Saccharomyces cerevisiae Uncharacterized protein YMR209C (YMR209C) [Q03648]

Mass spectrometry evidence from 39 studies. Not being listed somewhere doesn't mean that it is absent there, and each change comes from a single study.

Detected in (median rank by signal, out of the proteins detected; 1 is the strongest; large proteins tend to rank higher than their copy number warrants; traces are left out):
* cultured cells — #2200 of 3800 (34 studies, middle half 1900 to 2400)

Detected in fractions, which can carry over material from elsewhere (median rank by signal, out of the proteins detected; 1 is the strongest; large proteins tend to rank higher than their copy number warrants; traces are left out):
* cultured cells, ER membranes, Elo3 immunoisolation — #64 of 2100 (1 study)
* cultured cells, ER membranes, Rtn1 immunoisolation — #220 of 1600 (1 study)
* cultured cells, nucleus — #490 of 3400 (1 study)
* cultured cells, vacuolar membrane — #440 of 2600 (1 study)
* cultured cells, carbonate-washed membranes — #830 of 2900 (1 study)
* cultured cells, 6,000 g pellet — #1200 of 4000 (1 study)

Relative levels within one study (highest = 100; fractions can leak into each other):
* fractions of cultured cells: ER membranes, Rtn1 immunoisolation 100, carbonate-washed membranes 16, crude membranes 8, whole 4
* fractions of cultured cells: 3,000 g pellet 100, 6,000 g pellet 99, 1,000 g pellet 84, 12,000 g pellet 47, down to 24,000 g pellet 10

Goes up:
* whole cells of Saccharomyces cerevisiae strain BY4741; oleate vs glucose as carbon source: 1.5× (n=4)

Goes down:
* clarified lysate of Saccharomyces cerevisiae BY4742 cells from log-phase culture; desiccated and rehydrated soluble fraction vs total lysate: 3× (n=3)

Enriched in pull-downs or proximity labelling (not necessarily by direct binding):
* cobalt-affinity pull-downs from UV-irradiated Saccharomyces cerevisiae W303 cells; His-Hsc82 pull-down vs untagged strain pull-down: 4.8× (n=3)
* anti-ALFA pull-downs from Saccharomyces cerevisiae cells; ALFA-tagged Lcb1 pull-down vs untagged control pull-down: 5.1× (n=3)
* anti-ALFA pull-downs from Saccharomyces cerevisiae cells; ALFA-tagged Lcb1 lacking transmembrane helix 1 pull-down vs untagged control pull-down: 2.8× (n=3)
* anti-V5 pull-downs of V5-Pdr3 from W303 yeast cells vs anti-V5 pull-downs from W303 yeast cells (no V5 tag control); V5-Pdr3 pull-down vs untagged control, both under import stress: quantified only in import stress (n=2)

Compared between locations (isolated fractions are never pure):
* Saccharomyces cerevisiae cells expressing Elo3 bait grown in SCD complete medium; Elo3-isolated ER membranes vs whole cell lysate: 22× higher (n=3)
* Saccharomyces cerevisiae cells expressing Rtn1 bait grown in SCD complete medium; Rtn1-isolated ER membranes vs whole cell lysate: 19× higher (n=3)